## Bos taurus AP-1 complex subunit mu-2 (AP1M2)

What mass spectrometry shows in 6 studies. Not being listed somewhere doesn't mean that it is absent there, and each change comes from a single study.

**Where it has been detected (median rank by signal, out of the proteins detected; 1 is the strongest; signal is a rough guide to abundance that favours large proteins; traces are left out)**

  submandibular gland: rank 650 of 3100 (1 study)
  rumen epithelium: rank 1500 of 3000 (1 study)
  blastocyst: rank 1300 of 2200 (2 studies, 1200 to 1400)
  anterior pituitary: rank 1900 of 3800 (1 study)
  kidney: rank 3100 of 5200 (1 study)